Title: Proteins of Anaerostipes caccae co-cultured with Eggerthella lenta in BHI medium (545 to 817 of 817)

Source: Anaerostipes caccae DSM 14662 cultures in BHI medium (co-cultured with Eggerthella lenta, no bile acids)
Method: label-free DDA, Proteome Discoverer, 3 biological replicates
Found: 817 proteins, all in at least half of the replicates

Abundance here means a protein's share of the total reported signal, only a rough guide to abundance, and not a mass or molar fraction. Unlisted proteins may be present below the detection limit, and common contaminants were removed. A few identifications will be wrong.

universal stress protein (WP_009305782.1): 74 ppm; SDR family oxidoreductase (WP_225103691.1): 74 ppm; BlaI/MecI/CopY family transcriptional regulator (WP_006565981.1): 74 ppm; deoxyribose-phosphate aldolase (deoC): 72 ppm; glycerol-3-phosphate dehydrogenase (WP_009291243.1): 72 ppm; PLP-dependent aminotransferase family protein (WP_009289398.1): 72 ppm; hypothetical protein (WP_006567906.1): 71 ppm; sodium-translocating pyrophosphatase (hppA): 71 ppm; dihydrofolate reductase (WP_009290757.1): 71 ppm; 6-phospho-3-hexuloisomerase (hxlB_2): 71 ppm; NifU family protein (WP_009304761.1): 71 ppm; hypothetical protein (WP_015761196.1): 70 ppm; ABC transporter ATP-binding protein (WP_009289337.1): 70 ppm; iron-only hydrogenase system regulator (WP_009290985.1): 70 ppm; ATP-binding cassette domain-containing protein (ecfA2_2): 70 ppm; uracil-DNA glycosylase (ung): 70 ppm; redox-sensing transcriptional repressor Rex (rex): 69 ppm.
4-hydroxy-tetrahydrodipicolinate synthase (dapA): 69 ppm; Hsp33 family molecular chaperone HslO (hslO): 69 ppm; class II fructose-bisphosphate aldolase (gatY_5): 69 ppm; ABC transporter substrate-binding protein (WP_015760945.1) from Eggerthella lenta: 68 ppm; serine hydroxymethyltransferase (glyA) from Eggerthella lenta: 68 ppm; xanthine phosphoribosyltransferase (xpt): 68 ppm; excinuclease ABC subunit UvrB (uvrB): 67 ppm; UDP-galactopyranose mutase (glf): 67 ppm; nucleotidyltransferase (WP_009290951.1): 67 ppm; flavodoxin-dependent (E)-4-hydroxy-3-methylbut-2-enyl-diphosphate synthase (ispG): 67 ppm; helix-turn-helix domain-containing protein (lsrR_2): 67 ppm; transcription antitermination factor NusB (nusB): 67 ppm; methylglyoxal synthase (mgsA_1): 66 ppm; hypothetical protein (sigA_3): 66 ppm; hypothetical protein (WP_009289016.1): 66 ppm; YerC/YecD family TrpR-related protein (trpR): 66 ppm; HD domain-containing protein (WP_009291063.1): 65 ppm.
cold-shock protein (cspA): 64 ppm; glycosyltransferase family 2 protein (epsH): 64 ppm; ATP synthase F1 subunit gamma (atpG): 63 ppm; MBL fold metallo-hydrolase (WP_022260747.1): 63 ppm; GTP-sensing pleiotropic transcriptional regulator CodY (codY): 63 ppm; UDP-N-acetylmuramate--L-alanine ligase (murC): 63 ppm; threonine ammonia-lyase (tdcB): 62 ppm; aldolase (WP_009305338.1): 61 ppm; exodeoxyribonuclease VII small subunit (xseB): 61 ppm; bifunctional phosphoribosyl-AMP cyclohydrolase/phosphoribosyl-ATP diphosphatase HisIE (hisI): 61 ppm; L-fucose/L-arabinose isomerase family protein (WP_225103778.1): 60 ppm; ACT domain-containing protein (WP_006567296.1): 60 ppm; GerMN domain-containing protein (WP_022261059.1): 60 ppm; phosphatidylglycerol lysyltransferase domain-containing protein (WP_006566818.1): 60 ppm; ABC transporter ATP-binding protein (skfE): 59 ppm; 3-isopropylmalate dehydratase small subunit (DmdB): 59 ppm; glycerol kinase GlpK (glpK): 59 ppm.
thiamine-binding protein (WP_006567710.1): 58 ppm; hypothetical protein (WP_006568076.1): 58 ppm; excinuclease ABC subunit UvrA (uvrA_2): 57 ppm; amino acid ABC transporter ATP-binding protein (WP_009290043.1): 57 ppm; dihydropyrimidinase (WP_006568267.1): 57 ppm; DeoR/GlpR family DNA-binding transcription regulator (glcR_5): 56 ppm; 4-alpha-glucanotransferase (malQ): 56 ppm; histidine triad nucleotide-binding protein (WP_009307148.1): 56 ppm; SpoIIIAH-like family protein (WP_006567201.1): 55 ppm; homoserine dehydrogenase (WP_022260873.1): 55 ppm; tRNA preQ1(34) S-adenosylmethionine ribosyltransferase-isomerase QueA (queA): 55 ppm; DUF1540 domain-containing protein (WP_006566876.1): 55 ppm; YajQ family cyclic di-GMP-binding protein (WP_009307031.1): 55 ppm; UDP-N-acetylmuramoyl-L-alanine--D-glutamate ligase (murD): 54 ppm; ribosome maturation factor RimP (rimP): 53 ppm; YgeY family selenium metabolism-linked hydrolase (dapE): 52 ppm; 30S ribosomal protein S12 (rpsL) from Eggerthella lenta: 52 ppm.
dTDP-4-dehydrorhamnose 3,5-epimerase (rfbC): 52 ppm; 50S ribosomal protein L14 (rplN) from Eggerthella lenta: 51 ppm; dTDP-4-dehydrorhamnose reductase (rfbD): 51 ppm; Gfo/Idh/MocA family oxidoreductase (WP_022261357.1): 51 ppm; methylenetetrahydrofolate reductase (metF): 51 ppm; thioether cross-link-forming SCIFF peptide maturase (WP_009288983.1): 51 ppm; HAD-IIIA family hydrolase (WP_009289826.1): 50 ppm; thioredoxin family protein (WP_009289414.1): 50 ppm; NAD-dependent dihydropyrimidine dehydrogenase subunit PreA (WP_009290125.1): 50 ppm; Cof-type HAD-IIB family hydrolase (WP_009290334.1): 50 ppm; aldo/keto reductase (WP_022260818.1): 50 ppm; translation elongation factor 4 (lepA): 48 ppm; LysM peptidoglycan-binding domain-containing protein (WP_022260651.1): 48 ppm; Asp-tRNA(Asn)/Glu-tRNA(Gln) amidotransferase subunit GatC (gatC): 48 ppm; chorismate mutase (pheA): 48 ppm; N-acetylmuramoyl-L-alanine amidase (WP_009290013.1): 48 ppm; tRNA (cytidine(34)-2'-O)-methyltransferase (WP_009289280.1): 48 ppm.
DNA polymerase III subunit delta' (WP_022260686.1): 47 ppm; peptide chain release factor 3 (prfC): 47 ppm; PTS sugar transporter subunit IIA (manX_6): 47 ppm; 5-dehydro-2-deoxygluconokinase (iolC): 46 ppm; purine-nucleoside phosphorylase (punA): 46 ppm; ferritin (WP_009305276.1): 46 ppm; 16S rRNA (guanine(966)-N(2))-methyltransferase RsmD (rsmD): 46 ppm; knotted carbamoyltransferase YgeW (WP_039930555.1): 45 ppm; citrate/2-methylcitrate synthase (WP_009290695.1): 45 ppm; [FeFe] hydrogenase H-cluster maturation GTPase HydF (hydF): 45 ppm; guanylate kinase (gmk): 45 ppm; 16S rRNA (cytosine(1402)-N(4))-methyltransferase RsmH (rsmH): 44 ppm; AAA family ATPase (soj_2): 44 ppm; cytidylate kinase-like family protein (WP_009288861.1): 44 ppm; carbonic anhydrase (mtcA1): 44 ppm; methionyl-tRNA formyltransferase (fmt): 44 ppm; peptide chain release factor 2 (prfB): 44 ppm.
type I DNA topoisomerase (topA): 43 ppm; S8 family serine peptidase (WP_022261064.1): 43 ppm; amino acid ABC transporter ATP-binding protein (glnQ_3): 43 ppm; acyl-CoA thioesterase (WP_009289530.1): 43 ppm; PTS galactitol transporter subunit IIB (gatB_4): 43 ppm; tRNA 4-thiouridine(8) synthase ThiI (thiI): 43 ppm; ribosome biogenesis GTPase YlqF (rbgA): 43 ppm; RNA methyltransferase (WP_006565748.1): 43 ppm; CoA transferase subunit B (ctfB): 42 ppm; tRNA (guanosine(46)-N7)-methyltransferase TrmB (trmB): 42 ppm; Holliday junction branch migration DNA helicase RuvB (ruvB): 42 ppm; spore coat protein (WP_009291083.1): 42 ppm; acetolactate synthase small subunit (ilvH_2): 41 ppm; type III-B CRISPR module RAMP protein Cmr4 (cmr4): 41 ppm; GspE/PulE family protein (epsE_1): 41 ppm; KH domain-containing protein (WP_009305578.1): 41 ppm; RNA-binding S4 domain-containing protein (WP_009289330.1): 40 ppm.
ATP-dependent Clp protease ATP-binding subunit (WP_009290301.1): 40 ppm; F0F1 ATP synthase subunit alpha (atpA) from Eggerthella lenta: 39 ppm; acyl-CoA dehydrogenase family protein (WP_009288930.1): 39 ppm; CYTH domain-containing protein (WP_009289349.1): 38 ppm; hypothetical protein (WP_009304513.1): 38 ppm; NADH:flavin oxidoreductase (WP_009289413.1): 38 ppm; elongation factor G (WP_009306400.1): 38 ppm; 50S ribosomal protein L34 (rpmH): 38 ppm; PTS glucitol/sorbitol transporter subunit IIA (WP_022261285.1): 37 ppm; bifunctional precorrin-2 dehydrogenase/sirohydrochlorin ferrochelatase (WP_015760941.1): 37 ppm; cell division protein SepF (sepF): 36 ppm; DUF177 domain-containing protein (WP_009290487.1): 36 ppm; helix-turn-helix domain-containing protein (WP_225103760.1): 36 ppm; 2-C-methyl-D-erythritol 2,4-cyclodiphosphate synthase (WP_009288977.1): 36 ppm; peptidoglycan-binding protein (WP_006565561.1): 36 ppm; PBP1A family penicillin-binding protein (WP_006568005.1): 36 ppm; dihydroorotate dehydrogenase electron transfer subunit (pyrK): 36 ppm.
pyrroline-5-carboxylate reductase (proC): 36 ppm; phosphodiesterase (cpdA): 35 ppm; endonuclease III (nth): 35 ppm; CBS domain-containing protein (WP_009290290.1): 35 ppm; ABC transporter substrate-binding protein (WP_009290524.1): 34 ppm; alanine racemase (WP_022260771.1): 34 ppm; zinc-binding dehydrogenase (adhT): 34 ppm; extracellular solute-binding protein (WP_015761004.1) from Eggerthella lenta: 34 ppm; ATP-binding protein (WP_022260680.1): 33 ppm; thymidylate synthase (thyA1): 33 ppm; L-aspartate oxidase (WP_009290967.1): 33 ppm; porphobilinogen synthase (WP_015760936.1) from Eggerthella lenta: 33 ppm; tRNA (adenosine(37)-N6)-threonylcarbamoyltransferase complex dimerization subunit type 1 TsaB (tsaB): 33 ppm; UDP-N-acetylmuramoyl-tripeptide--D-alanyl-D-alanine ligase (murF): 33 ppm; chromosomal replication initiator protein DnaA (dnaA): 33 ppm; Lrp/AsnC family transcriptional regulator (WP_039930266.1): 32 ppm; 2-amino-4-hydroxy-6-hydroxymethyldihydropteridine diphosphokinase (sulD): 32 ppm.
FAD-dependent oxidoreductase (WP_009290931.1): 32 ppm; pyruvate:ferredoxin (flavodoxin) oxidoreductase (WP_015760978.1) from Eggerthella lenta: 31 ppm; exodeoxyribonuclease III (exoA): 31 ppm; PHP domain-containing protein (WP_009290935.1): 31 ppm; UvrD-helicase domain-containing protein (WP_022261040.1): 31 ppm; L-lactate dehydrogenase (ldh): 31 ppm; tRNA (N6-isopentenyl adenosine(37)-C2)-methylthiotransferase MiaB (miaB): 30 ppm; 50S ribosomal protein L36 (rpmJ): 30 ppm; sn-glycerol-1-phosphate dehydrogenase (WP_009290340.1): 30 ppm; Na/Pi cotransporter family protein (WP_009291153.1): 30 ppm; hemolysin family protein (corC_2): 30 ppm; 3-phosphoshikimate 1-carboxyvinyltransferase (aroA): 29 ppm; sn-glycerol-1-phosphate dehydrogenase (WP_009290342.1): 29 ppm; nicotinate phosphoribosyltransferase (WP_009289987.1): 29 ppm; molybdate ABC transporter substrate-binding protein (WP_009290417.1): 29 ppm; Cof-type HAD-IIB family hydrolase (WP_022261352.1): 29 ppm; Fe-S-containing hydro-lyase (WP_009290247.1): 29 ppm.
bifunctional anthranilate synthase component II/anthranilate phosphoribosyltransferase (trpD): 29 ppm; porphobilinogen synthase (WP_022260969.1): 28 ppm; NYN domain-containing protein (WP_022261177.1): 28 ppm; UDP-glucose--hexose-1-phosphate uridylyltransferase (WP_009289036.1): 28 ppm; anti-sigma F factor antagonist (spoIIAA): 27 ppm; YlxR family protein (WP_009289622.1): 27 ppm; threonylcarbamoyl-AMP synthase (WP_009289358.1): 27 ppm; type I CRISPR-associated protein Cas7 (WP_009290819.1): 27 ppm; citrate/2-methylcitrate synthase (WP_039930141.1): 26 ppm; RnfABCDGE type electron transport complex subunit B (rnfB): 26 ppm; class I SAM-dependent RNA methyltransferase (WP_009289181.1): 26 ppm; aminoacyl-tRNA hydrolase (pth): 26 ppm; prolyl-tRNA synthetase associated domain-containing protein (WP_009290358.1): 25 ppm; undecaprenyldiphospho-muramoylpentapeptide beta-N-acetylglucosaminyltransferase (murG): 25 ppm; bifunctional hydroxymethylpyrimidine kinase/phosphomethylpyrimidine kinase (thiD): 25 ppm; homoserine O-succinyltransferase (metA): 25 ppm; FprA family A-type flavoprotein (WP_009288931.1): 25 ppm.
recombination mediator RecR (recR): 24 ppm; DegV family protein (WP_009290676.1): 24 ppm; 1-deoxy-D-xylulose-5-phosphate synthase (dxs): 24 ppm; heavy metal translocating P-type ATPase (WP_009608875.1): 23 ppm; ATP-dependent Clp protease proteolytic subunit (clpP): 23 ppm; hypothetical protein (WP_009289939.1): 23 ppm; cytidylate kinase-like family protein (WP_006566479.1): 23 ppm; Hsp20/alpha crystallin family protein (WP_009290551.1): 23 ppm; PTS sugar transporter subunit IIB (sorB_4): 23 ppm; putative aminohydrolase SsnA (WP_009290386.1): 23 ppm; polyprenyl synthetase family protein (WP_009289812.1): 22 ppm; Asp23/Gls24 family envelope stress response protein (WP_009608111.1): 22 ppm; era: 22 ppm; aminotransferase class I/II-fold pyridoxal phosphate-dependent enzyme (WP_009289281.1): 22 ppm; recombinase RecA (recA): 22 ppm; glutamine synthetase III (WP_009305965.1): 22 ppm; imidazole glycerol phosphate synthase subunit HisH (hisH): 21 ppm.
HAD family hydrolase (WP_009290912.1): 20 ppm; serine O-acetyltransferase (cysE): 20 ppm; metallophosphoesterase (WP_006568650.1): 20 ppm; transcriptional regulator NrdR (nrdR): 20 ppm; transketolase (WP_009304138.1): 20 ppm; SIS domain-containing protein (frlB): 19 ppm; acetate kinase (ackA): 19 ppm; DUF885 domain-containing protein (WP_022261380.1): 19 ppm; MBL fold metallo-hydrolase (WP_225103662.1): 18 ppm; replication-associated recombination protein A (WP_009290732.1): 18 ppm; PilT/PilU family type 4a pilus ATPase (pilT): 18 ppm; NAD-dependent DNA ligase LigA (ligA): 18 ppm; hypothetical protein (WP_009304172.1): 18 ppm; twin-arginine translocase TatA/TatE family subunit (tatA): 17 ppm; aldehyde dehydrogenase family protein (WP_015760809.1) from Eggerthella lenta: 17 ppm; PhoH family protein (WP_022260705.1): 17 ppm; 4Fe-4S binding protein (WP_009289128.1): 16 ppm.
DNA-directed RNA polymerase subunit beta (rpoB): 16 ppm; ABC transporter ATP-binding protein (WP_009306174.1): 16 ppm; HAD family phosphatase (WP_009289375.1): 15 ppm; peroxiredoxin (ahpC): 15 ppm; iron-containing alcohol dehydrogenase family protein (WP_182483062.1): 15 ppm; GTP pyrophosphokinase family protein (WP_006567368.1): 15 ppm; transcriptional repressor (WP_009289965.1): 15 ppm; NAD(P)H-dependent oxidoreductase (azoR1): 15 ppm; 30S ribosomal protein S12 methylthiotransferase RimO (rimO): 15 ppm; malate dehydrogenase (mdh): 14 ppm; tRNA guanosine(34) transglycosylase Tgt (tgt): 14 ppm; anthranilate synthase component I (trpE): 14 ppm; molecular chaperone DnaK (dnaK): 14 ppm; polyribonucleotide nucleotidyltransferase (pnp) from Eggerthella lenta: 13 ppm; HAD family phosphatase (WP_009289860.1): 13 ppm; 3-hexulose-6-phosphate synthase (hxlA): 12 ppm; superoxide dismutase (WP_009290307.1): 11 ppm.
copper homeostasis protein CutC (cutC): 11 ppm; O-acetylhomoserine aminocarboxypropyltransferase/cysteine synthase (mdeA_2): 11 ppm; transporter substrate-binding domain-containing protein (glnH_2): 11 ppm; ribonuclease III (mrnC): 10 ppm; pantoate--beta-alanine ligase (panC): 10 ppm; DNA-directed RNA polymerase subunit beta' (rpoC): 10 ppm; type I 3-dehydroquinate dehydratase (aroD): 10 ppm; methionyl aminopeptidase (map): 10 ppm; 16S rRNA (adenine(1518)-N(6)/adenine(1519)-N(6))-dimethyltransferase RsmA (rsmA): 10 ppm; 1-phosphofructokinase (pfkB): 10 ppm; alpha-hydroxy-acid oxidizing protein (WP_009289612.1): 10 ppm; homocysteine S-methyltransferase family protein (WP_009289266.1): 10 ppm; response regulator transcription factor (WP_009305225.1): 10 ppm; tRNA (N(6)-L-threonylcarbamoyladenosine(37)-C(2))-methylthiotransferase MtaB (WP_009289858.1): 9.9 ppm; glutamate synthase subunit beta (WP_009291217.1): 9.7 ppm; protein translocase subunit SecDF (secD): 9.5 ppm; alkaline phosphatase family protein (WP_009289066.1): 9.1 ppm.
phosphopyruvate hydratase (WP_225103670.1): 8.8 ppm; glutamate synthase-related protein (WP_009291235.1): 8.7 ppm; ABC transporter ATP-binding protein (WP_009607794.1): 8.2 ppm; DNA mismatch repair protein MutS (mutS): 7.6 ppm; VanW family protein (WP_022261203.1): 7.3 ppm; asparagine--tRNA ligase (asnS): 7.1 ppm; fibronectin-binding domain-containing protein (rqcH): 7.1 ppm; ATP-dependent Clp protease ATP-binding subunit (WP_009306419.1): 6.3 ppm; DNA primase (dnaG_1): 6.1 ppm; aminopeptidase (WP_039930541.1): 5.8 ppm; aminopeptidase P family protein (WP_006568875.1): 5.1 ppm; dTMP kinase (tmk): 5.1 ppm; SEC-C domain-containing protein (WP_009290736.1): 5.1 ppm; LCP family protein (msrR_1): 4.8 ppm; HAMP domain-containing histidine kinase (WP_009290022.1): 4.5 ppm; hypothetical protein (WP_006566679.1): 3.2 ppm; Ig-like domain-containing protein (WP_009291165.1): 2.5 ppm.
bacterioferritin (WP_015760309.1): 1.4 ppm.